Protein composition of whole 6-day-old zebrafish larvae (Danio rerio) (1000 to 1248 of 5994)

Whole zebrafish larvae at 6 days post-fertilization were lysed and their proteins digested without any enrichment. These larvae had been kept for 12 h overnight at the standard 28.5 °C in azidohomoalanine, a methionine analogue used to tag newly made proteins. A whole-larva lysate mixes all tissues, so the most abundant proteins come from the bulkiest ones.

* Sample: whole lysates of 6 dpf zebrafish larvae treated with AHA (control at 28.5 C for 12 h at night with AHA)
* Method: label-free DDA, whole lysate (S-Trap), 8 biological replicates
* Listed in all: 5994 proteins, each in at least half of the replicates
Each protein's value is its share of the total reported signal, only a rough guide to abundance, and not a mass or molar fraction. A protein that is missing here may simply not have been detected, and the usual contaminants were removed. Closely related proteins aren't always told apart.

1000. LOC100333482 – Tubulin polymerization-promoting protein [H9GXN3]: 120 ppm
1001. wu:fb18f10 – Antithrombin [Q8AYE3]: 120 ppm
1002. zgc:154034 – Basal cell adhesion molecule (Lutheran blood group) [Q08BX5]: 120 ppm
1003. mccc1 – Methylcrotonoyl-CoA carboxylase 1 (alpha) [A0A2R8QGK7]: 120 ppm
1004. dnm2 – Dynamin GTPase [A0A0R4IIR1]: 120 ppm
1005. cox7a2l – Cytochrome c oxidase subunit 7A2-like, mitochondrial [Q7SXI1]: 120 ppm
1006. si:ch211-137a8.4 – Enolase-phosphatase E1 [X1WH50]: 120 ppm
1007. fc05d09 – VAMP (vesicle-associated membrane protein)-associated protein B and C [Q6P2B0]: 120 ppm
1008. si:dkey-108k21.10 – Si:dkey-108k21.10 [E7F8J2]: 120 ppm
1009. fb80h03 – Cytochrome c-1 [Q3B7R0]: 120 ppm
1010. LOC107602964 – Glia maturation factor [Q7ZUD3]: 120 ppm
1011. tagln2 – Transgelin [A0A2R8QQS8]: 120 ppm
1012. copg2 – Coatomer subunit gamma-2 [Q9PUE4]: 120 ppm
1013. sae1 – SUMO-activating enzyme subunit 1 [Q6IQS6]: 110 ppm
1014. fi15b02 – Phosphoserine aminotransferase [Q803I7]: 110 ppm
1015. copb1 – Coatomer subunit beta [Q66HV4]: 110 ppm
1016. nid1b – Nidogen 1b [A0A0G2L836]: 110 ppm
1017. eif3d – Eukaryotic translation initiation factor 3 subunit D [Q6TH15]: 110 ppm
1018. zgc:73153 – Guanine nucleotide-binding protein (G protein), alpha-activating activity polypeptide O, b [Q6P967]: 110 ppm
1019. fabp11b – Adipocyte fatty acid-binding protein [Q503X5]: 110 ppm
1020. wu:fa28b06 – Heterogeneous nuclear ribonucleoprotein D [F1Q8A5]: 110 ppm
1021. dhtkd1 – Oxoglutarate dehydrogenase (succinyl-transferring) [F1R838]: 110 ppm
1022. cb632 – Glutamine amidotransferase [B8JLW8]: 110 ppm
1023. im:6909492 – Proteasome subunit beta [A8E7N8]: 110 ppm
1024. ctnnb – Catenin beta-1 [A0A5H1ZRJ2]: 110 ppm
1025. postna – Periostin, osteoblast-specific factor a [E7F5I3]: 110 ppm
1026. rbm8a – RNA-binding protein 8A [Q5D018]: 110 ppm
1027. nansa – N-acetylneuraminic acid synthase a [F1R1P6]: 110 ppm
1028. sb:cb892 – Fibrinopeptide A [B8A5L6]: 110 ppm
1029. snrpd2 – Small nuclear ribonucleoprotein Sm D2 [A0A2R8QME3]: 110 ppm
1030. wbscr1 – Eukaryotic translation initiation factor 4H [F1QYM4]: 110 ppm
1031. ech1 – Enoyl CoA hydratase 1, peroxisomal [A0A2R8QGS9]: 110 ppm
1032. sec61a1b – SEC61 translocon subunit alpha 1,-like [A0A0J9YIG5]: 110 ppm
1033. LOC107596182 – Transcription factor BTF3 [Q08C78]: 110 ppm
1034. dnm1 – Dynamin GTPase [E7FC95]: 110 ppm
1035. PLEKHC1 – Fermitin family homolog 2 [A0A2R8QN11]: 110 ppm
1036. hmgb3b – High mobility group box 3b [F1Q895]: 110 ppm
1037. cb213 – Kinectin 1 [E7F049]: 110 ppm
1038. cb910 – Nucleosome assembly protein 1-like 4a [A0A2R8Q4J7]: 110 ppm
1039. si:ch211-125o16.4 [F1QQL4]: 110 ppm
1040. nefm – 160 kDa neurofilament protein [B0S553]: 110 ppm
1041. snap91a – Synaptosome-associated protein 91a [A0A0R4IZC2]: 110 ppm
1042. rab3a – Ras-related protein Rab-3 [Q6DHJ2]: 110 ppm
1043. rtn1 – Reticulon [Q5TZI1]: 110 ppm
1044. slc25a22a – Solute carrier family 25 member 22a [E7FE91]: 110 ppm
1045. gatm – Glycine amidinotransferase [F1QX52]: 110 ppm
1046. cacna1s – Voltage-dependent L-type calcium channel subunit alpha [Q6RKB0]: 110 ppm
1047. map1aa – Microtubule-associated protein 1Aa [A0A140LGY7]: 110 ppm
1048. pgam1 – Phosphoglycerate mutase [Q7SZR4]: 110 ppm
1049. zgc:77288 – Cofilin 2 (Muscle) [Q6NZW3]: 110 ppm
1050. map4l – Microtubule-associated protein [E7FBI2]: 110 ppm
1051. wu:fa56a07 – RNA helicase [F1Q5L6]: 110 ppm
1052. c3orf3a – Hedgehog acyltransferase-like, a [Q6P3I5]: 110 ppm
1053. ugt1a1 – UDP-glucuronosyltransferase [F1QAF6]: 110 ppm
1054. chunp6878 – SWI/SNF-related, matrix-associated, actin-dependent regulator of chromatin, subfamily a, member 5 [B8A552]: 110 ppm
1055. epdl2 – Ependymin-like 2 [F1R8R9]: 110 ppm
1056. wu:fc38e01 – Novel protein similar to human splicing factor 3a, subunit 1, 120kD (SF3A1) [Q90X41]: 110 ppm
1057. zgc:66130 – TIA1 cytotoxic granule-associated RNA-binding protein-like 1 [E9QJJ0]: 110 ppm
1058. slc3a2a – Solute carrier family 3 member 2a [F1Q7L6]: 110 ppm
1059. rars1 – Arginine--tRNA ligase, cytoplasmic [F1QLT9]: 110 ppm
1060. zgc:73375 – Complex I-B17 [Q6PBJ6]: 110 ppm
1061. pds5a – Sister chromatid cohesion protein PDS5 homolog A [A0A0R4IU07]: 110 ppm
1062. psmd11a – 26S proteasome non-ATPase regulatory subunit 11A [F6P3G4]: 110 ppm
1063. wu:fd20d04 – 2-oxoisovalerate dehydrogenase subunit alpha [Q4VBU0]: 110 ppm
1064. zgc:92916 – Ras-related protein Rab-3 [A8WHV3]: 110 ppm
1065. ndufs8 – Complex I-23kD [Q6P0T0]: 110 ppm
1066. crybgx – Crystallin beta gamma X [A4FUJ9]: 110 ppm
1067. wu:fb55f12 – Protein kinase, cAMP-dependent, regulatory, type II, alpha A [A9C3T0]: 110 ppm
1068. cb554 – Lactoylglutathione lyase [Q6P696]: 110 ppm
1069. LSM8 – U6 snRNA-associated Sm-like protein LSm8 [E7EZ02]: 110 ppm
1070. dcn – Decorin [Q5RI45]: 110 ppm
1071. pon3.1 – Paraoxonase [E7FFZ8]: 100 ppm
1072. prr33 – Proline-rich 33 [X1WBX1]: 100 ppm
1073. rac1b – Rac family small GTPase 1b [Q29RC5]: 100 ppm
1074. fb02f11 – Phosphoinositide 5-phosphatase [E9QHF3]: 100 ppm
1075. neflb – Neurofilament light polypeptide [B0R1B8]: 100 ppm
1076. ddt – D-dopachrome tautomerase [F1QJV7]: 100 ppm
1077. g6pd – Glucose-6-phosphate 1-dehydrogenase [A0A2R8Q740]: 100 ppm
1078. pygb – Alpha-1,4 glucan phosphorylase [A4IG19]: 100 ppm
1079. dctn2 – Dynactin subunit 2 [F1QA97]: 100 ppm
1080. wu:fe16f08 – Actin-depolymerizing factor [A5PMZ3]: 100 ppm
1081. cnp – 2',3'-cyclic nucleotide 3' phosphodiesterase [E7FE19]: 100 ppm
1082. ogna – Mimecan [Q1LV51]: 100 ppm
1083. hbbe2 – Embryonic globin beta e2 [Q7T1B0]: 100 ppm
1084. wu:fb70e09 – Plasminogen [F1Q890]: 100 ppm
1085. arcn1l – Coatomer subunit delta [Q7ZU89]: 100 ppm
1086. si:ch211-140f21.1 – Complement component c3b, tandem duplicate 2 [A5PMP8]: 100 ppm
1087. si:dkey-32e6.2 – Laminin, beta 2 (laminin S) [B7ZDA6]: 100 ppm
1088. padi2 – Protein-arginine deiminase [F1QTZ4]: 100 ppm
1089. actn1 – Actinin, alpha 1 [B8JHU4]: 100 ppm
1090. nipsnap2 – Protein NipSnap homolog 2 [Q9PU58]: 100 ppm
1091. fbxo2 – F-box only protein 2 [B0BLX4]: 100 ppm
1092. fj35g12 – Mitochondrial carrier homolog 2 [Q9PUL9]: 100 ppm
1093. ada – Adenosine aminohydrolase [F1RA33]: 100 ppm
1094. dnaja2 – DnaJ (Hsp40) homolog, subfamily A, member 2 [Q7ZUP5]: 100 ppm
1095. ogt.1 – O-GlcNAc transferase subunit p110 [A0A0R4ISG3]: 100 ppm
1096. uba2 – SUMO-activating enzyme subunit 2 [Q7SXG4]: 100 ppm
1097. tyrp1a – Tyrosinase-related protein 1a [F1QEC9]: 100 ppm
1098. im:7150988 – Golgi-associated plant pathogenesis-related protein 1 [A0A0R4IVU8]: 100 ppm
1099. smyd1a – SET and MYND domain-containing 1a [F1QDG9]: 100 ppm
1100. scp2 – Acetyl-CoA C-myristoyltransferase [Q6P4V5]: 100 ppm
1101. fc61g09 – Host cell factor C1a [F1Q750]: 100 ppm
1102. fb11d08 – Glutamine synthetase [Q7ZVF2]: 100 ppm
1103. ephx2 – Epoxide hydrolase 2, cytoplasmic [F1R264]: 100 ppm
1104. fa19h07 – Ubiquitin thioesterase [F6P1A9]: 100 ppm
1105. anpepb – Aminopeptidase [A0A0R4IZV6]: 100 ppm
1106. snrp70 – U1 small nuclear ribonucleoprotein 70 kDa [Q6DRE8]: 100 ppm
1107. wu:fb10b03 – Complex I-B22 [Q567Y4]: 100 ppm
1108. stag2b – Stromal antigen 2b [A0A0R4IZR5]: 100 ppm
1109. cox6a1 – Cytochrome c oxidase subunit [A9C462]: 100 ppm
1110. capn2a – Calpain 2, (m/II) large subunit a [A0A0R4IFK0]: 100 ppm
1111. magoh – Protein mago nashi homolog [Q566Y8]: 100 ppm
1112. ndufb10 – Complex I-PDSW [F1QJ56]: 100 ppm
1113. fb72d01 – ELAV-like protein [A0A2R8QTX4]: 100 ppm
1114. ap2s1 – AP complex subunit sigma [Q6PEJ2]: 100 ppm
1115. cb142 – Chloride intracellular channel 4 [Q7ZTT4]: 99 ppm
1116. ctsa – Carboxypeptidase [A0A0R4ILY1]: 99 ppm
1117. lin7b – Protein lin-7 homolog [Q6PC63]: 99 ppm
1118. zgc:77113 – Phosphoglucomutase 2 [Q6NYE3]: 99 ppm
1119. ag1 [F1Q8B0]: 99 ppm
1120. TPM1-1 – Tpm1 protein [Q7ZVK9]: 99 ppm
1121. fb34h10 – V-crk avian sarcoma virus CT10 oncogene homolog [Q6DEM2]: 99 ppm
1122. soul5 – Heme-binding protein soul5 [F1QF69]: 99 ppm
1123. zgc:103750 – Beaded filament structural protein 2, phakinin [A0A286YA92]: 99 ppm
1124. ppm1a – Protein-serine/threonine phosphatase [Q5U386]: 99 ppm
1125. LOC107600898 – Small nuclear ribonucleoprotein Sm D3 [Q7ZVB5]: 98 ppm
1126. srrt – Serrate RNA effector molecule homolog [A0A0R4IM33]: 98 ppm
1127. LOC107563994 – Serine/threonine-protein phosphatase [Q6NSN6]: 98 ppm
1128. im:7159195 – Visinin-like protein 1 [Q5TZ35]: 98 ppm
1129. pdlim7 – PDZ and LIM domain protein 7 [Q6P7E4]: 98 ppm
1130. wdr11 – WD repeat-containing protein 11 [F1QEB7]: 98 ppm
1131. ndufa4 – Cytochrome c oxidase subunit NDUFA4 [Q6PBH5]: 97 ppm
1132. zgc:103753 – Parvalbumin 6 [Q804W1]: 97 ppm
1133. ppp1r7 – Protein phosphatase 1 regulatory subunit 7 [Q32PL1]: 97 ppm
1134. adsl – Adenylosuccinate lyase [A0A2R8QND3]: 97 ppm
1135. si:dkeyp-118h9.4 – Complex I-B12 [Q6P119]: 97 ppm
1136. si:dkey-222f2.1 – Si:dkey-222f2.1 [F1RDG4]: 97 ppm
1137. eif3i – Eukaryotic translation initiation factor 3 subunit I [Q7ZV55]: 97 ppm
1138. cnot1 – CCR4-NOT transcription complex subunit 1 [A1A5H6]: 97 ppm
1139. txnrd3 – Thioredoxin-disulfide reductase [A0A0R4IPH8]: 96 ppm
1140. zgc:136591 – Ribosomal protein L22-like 1 [Q0VFW0]: 96 ppm
1141. pycard – Apoptosis-associated speck-like protein-containing a CARD [A8E7Q7]: 96 ppm
1142. nqo1 – NAD(P)H dehydrogenase, quinone 1 [F1QLV5]: 96 ppm
1143. amt – Aminomethyltransferase [A9C3Q7]: 95 ppm
1144. zgc:73126 – Hippocalcin [Q6PC34]: 95 ppm
1145. wu:fb83g07 – Nap1l1 protein [Q803X7]: 95 ppm
1146. qars1 – Glutaminyl-tRNA synthetase [B0UYD6]: 95 ppm
1147. tuba4l – Tubulin alpha chain [A0A2R8RVU0]: 95 ppm
1148. atp2a2 – Calcium-transporting ATPase [A9C3Q4]: 95 ppm
1149. nid2a – Nidogen 2a (osteonidogen) [X1WE42]: 95 ppm
1150. zgc:100994 – CB1 cannabinoid receptor-interacting protein 1 [Q6DBX3]: 94 ppm
1151. A0A2R8Q954 – Uncharacterized protein: 94 ppm
1152. bzw1a – eIF5-mimic protein 2-A [Q6PD83]: 94 ppm
1153. zgc:66163 – Dynamin-1-like protein [A0A140LH30]: 94 ppm
1154. psmb7 – Proteasome subunit beta [F1Q5N4]: 94 ppm
1155. fb40b11 – EWS RNA-binding protein 1b [Q4QRG0]: 94 ppm
1156. fa01b02 – Isocitrate dehydrogenase [F1QZA4]: 94 ppm
1157. mars1 – Methionine--tRNA ligase, cytoplasmic [F1QFL1]: 94 ppm
1158. wu:fc43e12 – 3'-phosphoadenosine-5'-phosphosulfate synthase [B3DJF3]: 94 ppm
1159. zgc:103650 – Tnni2a.1 protein [Q5U3E9]: 94 ppm
1160. mccc2 – Methylcrotonoyl-CoA carboxylase 2 (beta) [A2BIN5]: 94 ppm
1161. si:ch211-194m7.2 – NDRG family member 4 [A6XCT1]: 94 ppm
1162. dhrs13a.3 – Dehydrogenase/reductase (SDR family) member 13a, duplicate 3 [F1R2W1]: 94 ppm
1163. napgb – N-ethylmaleimide-sensitive factor attachment protein, gamma b [F1R9L7]: 94 ppm
1164. ERK1 – Mitogen-activated protein kinase [Q7ZVK8]: 93 ppm
1165. mip2 – Aquaporin-0b [Q4ZJI3]: 93 ppm
1166. wu:fb38g12 – 5'-3' exoribonuclease [A0A0R4ISJ3]: 93 ppm
1167. uggt1 – UDP-glucose glycoprotein glucosyltransferase 1 [F1R7F6]: 93 ppm
1168. C3-3 – Complement component c3a, duplicate 3 [F1QX13]: 93 ppm
1169. MIF – Macrophage migration inhibitory factor [Q0ZBR7]: 93 ppm
1170. pfkla – ATP-dependent 6-phosphofructokinase [E7F9M6]: 93 ppm
1171. sdpr – Caveolae-associated protein 2a [F1Q688]: 93 ppm
1172. fd20g07 – Caveolae-associated protein 1b [A6NA21]: 92 ppm
1173. LONP1 – Lon protease homolog, mitochondrial [A0A0R4IH79]: 92 ppm
1174. psmd2 – RPN1_RPN2_N domain-containing protein [A0A0G2KH95]: 92 ppm
1175. pygl – Alpha-1,4 glucan phosphorylase [E7F2Z5]: 92 ppm
1176. eif3k – Eukaryotic translation initiation factor 3 subunit K [F1QII8]: 92 ppm
1177. d254 – Sorting nexin 1a [F1Q9I7]: 92 ppm
1178. crfb14 – Insulin-like growth factor 2 mRNA-binding protein 2a [A0A0B4J1B0]: 92 ppm
1179. decr1 – 2,4-dienoyl CoA reductase 1, mitochondrial [F1QB21]: 92 ppm
1180. zgc:56363 – Sarcosine dehydrogenase [F1Q5K3]: 92 ppm
1181. grifin – Grifin [Q6DGJ1]: 92 ppm
1182. srsf11 – Serine and arginine-rich-splicing factor 11 [A0A0R4IUB5]: 92 ppm
1183. brd4 – Bromodomain-containing protein 4 [A0A140TAU4]: 92 ppm
1184. cbx1a – Cbx1a protein [Q7ZVR4]: 92 ppm
1185. atp6ap1a – ATPase H+-transporting accessory protein 1a [F1R9A7]: 92 ppm
1186. gspt1 – G1 to S phase transition 1 [Q7T358]: 91 ppm
1187. tmod2 – Tropomodulin 2 [F1QJZ6]: 91 ppm
1188. wu:fe16c04 – GDP-4-keto-6-deoxy-D-mannose-3,5-epimerase-4-reductase [Q6DC41]: 91 ppm
1189. ak2 – Adenylate kinase 2, mitochondrial [Q1L8L9]: 91 ppm
1190. fk71e06 – Serpin peptidase inhibitor, clade B (ovalbumin), member 1,-like 3 [Q7T309]: 91 ppm
1191. gpsn2 – Very-long-chain enoyl-CoA reductase [Q7T390]: 91 ppm
1192. fxr2 – Fragile X mental retardation, autosomal homolog 2 [F1RC77]: 91 ppm
1193. ilf3a – Interleukin enhancer-binding factor 3a [A0A2R8RUM2]: 91 ppm
1194. si:ch211-222l21.1 [A0A0R4IRN5]: 91 ppm
1195. pdia5 – Protein disulfide isomerase family A, member 5 [B0S5S6]: 90 ppm
1196. atp2b2 – Calcium-transporting ATPase [F1RC03]: 90 ppm
1197. TMP21 – Tmed10 protein [Q6NWI7]: 90 ppm
1198. tomm70a – Translocase of outer mitochondrial membrane 70 homolog A (S. cerevisiae) [F1QQI6]: 90 ppm
1199. amph – Amphiphysin [F1QK94]: 90 ppm
1200. fa04c03 – Propionate--CoA ligase [F1QAA7]: 90 ppm
1201. zgc:136589 – Cell adhesion molecule 3 [B0CLV6]: 90 ppm
1202. add3 – Adducin 3 (gamma) a [A0A2R8Q5P5]: 90 ppm
1203. Drgal1-L1 – Galectin [F1QGM0]: 90 ppm
1204. myoz1 – Myozenin 1a [Q6P0T8]: 90 ppm
1205. aqp3 – Aquaglyceroporin-3 [Q803U6]: 89 ppm
1206. xirp2a – Xin actin-binding repeat-containing 2a [F8W4U4]: 89 ppm
1207. apom – Apolipoprotein M [F1QFH8]: 89 ppm
1208. DKEYP-88A5.2 – NADH dehydrogenase [ubiquinone] iron-sulfur protein 4, mitochondrial [Q502E4]: 89 ppm
1209. matr3l1.2 – Matrin 3-like 1.1 [Q800H6]: 89 ppm
1210. zgc:114172 – Complex I subunit B13 [Q5BJA2]: 89 ppm
1211. DKEY-238C7.11 – Novel protein similar to vertebrate ADP-ribosylation factor 4 (ARF4) (Zgc:77650) [Q6P5M5]: 89 ppm
1212. rgrb – Retinal G protein-coupled receptor b [A0A0G2KW99]: 89 ppm
1213. serpina1l – Serine (or cysteine) proteinase inhibitor, clade A (alpha-1 antiproteinase, antitrypsin), member 1,-like [Q5SPJ1]: 88 ppm
1214. CHUNP6879 – Valyl-tRNA synthetase [F1Q740]: 88 ppm
1215. zgc:92093 – Electron transfer flavoprotein-ubiquinone oxidoreductase [Q66I16]: 88 ppm
1216. glyt1 – Transporter [Q4FIV7]: 88 ppm
1217. fah – Fumarylacetoacetase [A0A2R8Q7Q6]: 88 ppm
1218. ocmb – Parvalbumin 9 [Q800A1]: 87 ppm
1219. LOC103908715 – Uncharacterized protein [A0A1L1QZP9]: 87 ppm
1220. top1l – DNA topoisomerase I [Q1ED17]: 87 ppm
1221. id:ibd1103 – Ribosomal protein S6 kinase [A0A0R4ID09]: 87 ppm
1222. cb167 – Protein phosphatase, Mg2+/Mn2+-dependent, 1G [F1QJE5]: 87 ppm
1223. zgc:55701 – Heterogeneous nuclear ribonucleoprotein C [Q803J4]: 87 ppm
1224. tpi1a – Triosephosphate isomerase A [Q1MTI4]: 87 ppm
1225. cb162 – Elongin B [F1QF30]: 87 ppm
1226. im:7153495 – Polypyrimidine tract-binding protein 2b [A5PM68]: 86 ppm
1227. zgc:86828 – Actin-related protein 2/3 complex subunit 3 [Q6ZM62]: 86 ppm
1228. zgc:92317 – Carnitine O-acetyltransferase a [Q642H6]: 86 ppm
1229. ppp2r1a – Protein phosphatase 2, regulatory subunit A, beta a [A5PMV7]: 86 ppm
1230. si:dkey-28b4.8 – Calcium-transporting ATPase [F1Q7N8]: 86 ppm
1231. adk – Adenosine kinase [Q6P3J9]: 86 ppm
1232. actl6a – Actin-like 6A [F1R473]: 86 ppm
1233. smarcc1a – SWI/SNF-related, matrix-associated, actin-dependent regulator of chromatin, subfamily c, member 1a [F1Q9K1]: 86 ppm
1234. fa11g10 – Ferritin [F1QS22]: 86 ppm
1235. bin1a – Bridging integrator 1a [E9QF57]: 86 ppm
1236. dspa – Desmoplakin-A [A0A8M2BID5]: 86 ppm
1237. banf1 – Barrier-to-autointegration factor [Q6P026]: 86 ppm
1238. fb33d09 – Importin 7 [Q6NYN3]: 86 ppm
1239. akap12 – A kinase (PRKA) anchor protein 12b [A0A0R4IC31]: 86 ppm
1240. sept4b – Septin [A0A0G2KQA6]: 85 ppm
1241. lmf2b – Lipase maturation factor [A0A2R8QL83]: 85 ppm
1242. im:6908825 – Ubiquitin carboxyl-terminal hydrolase [Q504C0]: 85 ppm
1243. Ctnna2 – Catenin alpha-2 [B7ZC77]: 85 ppm
1244. vwa2 – von Willebrand factor A domain-containing 2 [U3JA51]: 85 ppm
1245. zgc:64103 – Flotillin [Q6PFT0]: 85 ppm
1246. zgc:103663 – Transporter [Q5U3E5]: 85 ppm
1247. coq8a – Atypical kinase COQ8A, mitochondrial [Q5RGU1]: 85 ppm
1248. acana – Aggrecan a [F1QDA1]: 84 ppm